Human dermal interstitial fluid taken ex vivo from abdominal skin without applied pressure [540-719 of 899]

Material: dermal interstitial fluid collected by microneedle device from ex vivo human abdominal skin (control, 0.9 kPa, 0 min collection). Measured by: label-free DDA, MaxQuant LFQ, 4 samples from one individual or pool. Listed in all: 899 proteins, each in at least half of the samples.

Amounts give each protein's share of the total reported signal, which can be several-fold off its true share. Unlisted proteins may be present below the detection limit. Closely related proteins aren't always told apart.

Symbol	Protein	Amount (ppm)	Found in
GGCT	Gamma-glutamylcyclotransferase	74	4/4
S100A13	Protein S100-A13	74	4/4
JPT1	Jupiter microtubule associated homolog 1	74	3/4
PDCD6IP	Programmed cell death 6-interacting protein	74	4/4
C1R	Complement C1r subcomponent	74	4/4
RNASE7	Ribonuclease 7	73	4/4
DSP	Desmoplakin	73	4/4
CAPG	Macrophage-capping protein	72	4/4
PDIA4	Protein disulfide-isomerase A4	72	4/4
LSM2	U6 snRNA-associated Sm-like protein LSm2	72	3/4
HSPA2	Heat shock-related 70 kDa protein 2	72	4/4
ETFB	Electron transfer flavoprotein subunit beta	72	4/4
NACA	Nascent polypeptide-associated complex subunit alpha	72	4/4
ALDH4A1	Delta-1-pyrroline-5-carboxylate dehydrogenase, mitochondrial	72	4/4
NAPRT	Nicotinate phosphoribosyltransferase	71	4/4
SPON1	Spondin-1	71	4/4
IMPA1	Inositol monophosphatase 1	70	4/4
SUCLG1	Succinate--CoA ligase [ADP/GDP-forming] subunit alpha, mitochondrial	70	4/4
PSME2	Proteasome activator complex subunit 2	70	4/4
ANXA1	Annexin A1	70	4/4
TWF2	Twinfilin-2	70	4/4
DDX17	Probable ATP-dependent RNA helicase DDX17	70	4/4
C8A	Complement component C8 alpha chain	70	4/4
DBNL	Drebrin-like protein	70	4/4
ARPC5	Actin-related protein 2/3 complex subunit 5	69	4/4
XRCC6	X-ray repair cross-complementing protein 6	69	4/4
FDPS	Farnesyl pyrophosphate synthase	69	4/4
SNCA	Alpha-synuclein	69	4/4
OXSR1	Serine/threonine-protein kinase OSR1	68	4/4
RSU1	Ras suppressor protein 1	68	4/4
FKBP9	Peptidyl-prolyl cis-trans isomerase FKBP9	68	4/4
UROD	Uroporphyrinogen decarboxylase	68	4/4
PNP	Purine nucleoside phosphorylase	68	4/4
TPM2	Tropomyosin beta chain	68	4/4
ALDH6A1	Methylmalonate-semialdehyde/malonate-semialdehyde dehydrogenase [acylating], mitochondrial	67	4/4
RPSA/RPSA2	Small ribosomal subunit protein uS2	67	4/4
CRP	C-reactive protein	67	4/4
TUBA1A	Tubulin alpha-1A chain	66	3/4
PLXDC2	Plexin domain-containing protein 2	66	4/4
C7	Complement component C7	66	4/4
HYOU1	Hypoxia up-regulated protein 1	66	4/4
TSN	Translin	66	4/4
HNRNPA3	Heterogeneous nuclear ribonucleoprotein A3	65	4/4
RPLP1	Large ribosomal subunit protein P1	65	4/4
HNRNPU	Heterogeneous nuclear ribonucleoprotein U	65	4/4
GPX1	Glutathione peroxidase 1	65	4/4
MAPT	Microtubule-associated protein tau	65	4/4
SCRN1	Secernin-1	65	4/4
AHNAK2	Protein AHNAK2	64	4/4
PTGR1	Prostaglandin reductase 1	64	4/4
SEPTIN11	Septin-11	63	4/4
H6PD	GDH/6PGL endoplasmic bifunctional protein	63	4/4
CRABP2	Cellular retinoic acid-binding protein 2	63	4/4
RBMXL1	RNA binding motif protein, X-linked-like-1	62	4/4
YBX3	Y-box-binding protein 3	62	4/4
FUS/TAF15	RNA-binding protein FUS	62	4/4
PON1	Serum paraoxonase/arylesterase 1	61	4/4
TXNDC5	Thioredoxin domain-containing protein 5	61	4/4
CRK	Adapter molecule crk	60	4/4
ARG1	Arginase-1	60	4/4
LHPP	Phospholysine phosphohistidine inorganic pyrophosphate phosphatase	60	4/4
NAP1L4	Nucleosome assembly protein 1-like 4	60	4/4
PSMA3	Proteasome subunit alpha type-3	60	4/4
GSR	Glutathione reductase, mitochondrial	59	4/4
UBR3	E3 ubiquitin-protein ligase UBR3	59	4/4
PRDX3	Thioredoxin-dependent peroxide reductase, mitochondrial	59	4/4
PTGES3	Prostaglandin E synthase 3	59	4/4
HSPA9	Stress-70 protein, mitochondrial	58	4/4
AKR1C3	Aldo-keto reductase family 1 member C3	58	4/4
SUCLG2	Succinate--CoA ligase [GDP-forming] subunit beta, mitochondrial	58	4/4
CD5L	CD5 antigen-like	58	4/4
GNPDA2	Glucosamine-6-phosphate deaminase 2	57	3/4
PYGB	Glycogen phosphorylase, brain form	57	4/4
ATP5F1A	ATP synthase F(1) complex subunit alpha, mitochondrial	57	4/4
ENSA	Alpha-endosulfine	57	4/4
COMT	Catechol O-methyltransferase	56	4/4
CTTN	Src substrate cortactin	56	4/4
SERPINB7	Serpin B7	56	4/4
C1S	Complement C1s subcomponent	56	4/4
ECHS1	Enoyl-CoA hydratase, mitochondrial	56	4/4
ATRN	Attractin	55	4/4
FLNA	Filamin-A	55	4/4
LAMP1	Lysosome-associated membrane glycoprotein 1	54	4/4
UGP2	UTP--glucose-1-phosphate uridylyltransferase	54	4/4
OSTF1	Osteoclast-stimulating factor 1	54	3/4
RHOA/RHOC	Transforming protein RhoA	54	4/4
ADI1	Acireductone dioxygenase	53	4/4
OXCT1	Succinyl-CoA:3-ketoacid coenzyme A transferase 1, mitochondrial	53	4/4
LYPD3	Ly6/PLAUR domain-containing protein 3	53	4/4
PTBP1	Polypyrimidine tract-binding protein 1	53	4/4
SHPK	Sedoheptulokinase	52	4/4
CLIC2	Chloride intracellular channel protein 2	52	4/4
GLRX3	Glutaredoxin-3	52	4/4
KRT6A/KRT6C/KRT75	Keratin, type II cytoskeletal 6A	52	4/4
CAST	Calpastatin	52	4/4
CPQ	Carboxypeptidase Q	52	4/4
LGMN	Legumain	52	4/4
GNS	N-acetylglucosamine-6-sulfatase	52	4/4
BBOX1	Gamma-butyrobetaine dioxygenase	52	4/4
IAH1	Isoamyl acetate-hydrolyzing esterase 1 homolog	51	4/4
HNMT	Histamine N-methyltransferase	51	4/4
AK2	Adenylate kinase 2, mitochondrial	51	4/4
C6	Complement component C6	50	4/4
GATM	Glycine amidinotransferase, mitochondrial	50	3/4
YBX1	Y-box-binding protein 1	50	4/4
FAH	Fumarylacetoacetase	50	4/4
CAPNS1	Calpain small subunit 1	50	4/4
GLRX	Glutaredoxin-1	50	4/4
PHGDH	D-3-phosphoglycerate dehydrogenase	50	4/4
PLIN3	Perilipin-3	50	4/4
TPP1	Tripeptidyl-peptidase 1	50	4/4
PITPNA	Phosphatidylinositol transfer protein alpha isoform	50	4/4
PCNP	PEST proteolytic signal-containing nuclear protein	50	4/4
MPST	3-mercaptopyruvate sulfurtransferase	50	4/4
CDC42	Cell division control protein 42 homolog	49	4/4
PICALM	Phosphatidylinositol-binding clathrin assembly protein	49	2/4
CORO1B	Coronin-1B	48	4/4
XRCC5	X-ray repair cross-complementing protein 5	48	4/4
PSMB1	Proteasome subunit beta type-1	48	4/4
HIBADH	3-hydroxyisobutyrate dehydrogenase, mitochondrial	48	4/4
BCAT2	Branched-chain-amino-acid aminotransferase, mitochondrial	47	4/4
ADPRS	ADP-ribosylhydrolase ARH3	47	4/4
ARPC3	Actin-related protein 2/3 complex subunit 3	47	4/4
UCHL3	Ubiquitin carboxyl-terminal hydrolase isozyme L3	47	4/4
TPD52L2	Tumor protein D54	47	4/4
CAVIN2	Caveolae-associated protein 2	47	4/4
PRCP	Lysosomal Pro-X carboxypeptidase	46	4/4
SERPINA12	Serpin A12	46	4/4
HNRNPA0	Heterogeneous nuclear ribonucleoprotein A0	46	4/4
CTBS	Di-N-acetylchitobiase	46	4/4
HPGDS	Hematopoietic prostaglandin D synthase	46	4/4
LMNA	Prelamin-A/C	46	3/4
ACTN1	Alpha-actinin-1	46	4/4
PTER	N-acetyltaurine hydrolase	45	4/4
SEPTIN9	Septin-9	45	4/4
PDCD5	Programmed cell death protein 5	45	4/4
SERPINB2	Plasminogen activator inhibitor 2	45	4/4
ETFA	Electron transfer flavoprotein subunit alpha, mitochondrial	45	4/4
ANPEP	Aminopeptidase N	44	4/4
VPS35	Vacuolar protein sorting-associated protein 35	44	4/4
C8B	Complement component C8 beta chain	44	4/4
DLD	Dihydrolipoyl dehydrogenase, mitochondrial	44	4/4
SERPINH1	Serpin H1	43	4/4
SEPTIN7	Septin-7	43	4/4
HNRNPH1/HNRNPH2	Heterogeneous nuclear ribonucleoprotein H	43	4/4
NUCB1	Nucleobindin-1	43	4/4
RAB2A/RAB2B	Ras-related protein Rab-2A	42	3/4
COL18A1	Collagen alpha-1(XVIII) chain	42	4/4
SUB1	Activated RNA polymerase II transcriptional coactivator p15	42	3/4
ISLR	Immunoglobulin superfamily containing leucine-rich repeat protein	42	4/4
APOC2	Apolipoprotein C-II	42	4/4
RAB14	Ras-related protein Rab-14	42	4/4
MYG1	MYG1 exonuclease	42	4/4
CORO1C	Coronin-1C	41	4/4
UBE2D2/UBE2D3	Ubiquitin-conjugating enzyme E2 D2	41	3/4
SERBP1	SERPINE1 mRNA-binding protein 1	41	4/4
RAC1/RAC3	Ras-related C3 botulinum toxin substrate 1	41	4/4
CDC37	Hsp90 co-chaperone Cdc37	41	3/4
TMSB10	Thymosin beta-10	41	4/4
CPB2	Carboxypeptidase B2	41	4/4
ZYX	Zyxin	40	4/4
GBP1	Guanylate-binding protein 1	40	4/4
CAND1	Cullin-associated NEDD8-dissociated protein 1	40	3/4
UBE2K	Ubiquitin-conjugating enzyme E2 K	40	4/4
DLST	Dihydrolipoyllysine-residue succinyltransferase component of 2-oxoglutarate dehydrogenase complex, mitochondrial	40	4/4
CAPN1	Calpain-1 catalytic subunit	40	4/4
CNRIP1	CB1 cannabinoid receptor-interacting protein 1	40	4/4
ARPC1B	Actin-related protein 2/3 complex subunit 1B	40	4/4
VPS29	Vacuolar protein sorting-associated protein 29	40	3/4
HDHD2	Haloacid dehalogenase-like hydrolase domain-containing protein 2	39	4/4
AK3	GTP:AMP phosphotransferase AK3, mitochondrial	39	4/4
CALML3	Calmodulin-like protein 3	39	4/4
AK1	Adenylate kinase isoenzyme 1	39	4/4
HCLS1	Hematopoietic lineage cell-specific protein	38	4/4
SUMF2	Inactive C-alpha-formylglycine-generating enzyme 2	38	4/4
REXO2	Oligoribonuclease, mitochondrial	38	4/4
HSD17B10	3-hydroxyacyl-CoA dehydrogenase type-2	38	4/4
CTHRC1	Collagen triple helix repeat-containing protein 1	38	3/4
LZIC	Protein LZIC	38	4/4
COL14A1	Collagen alpha-1(XIV) chain	38	3/4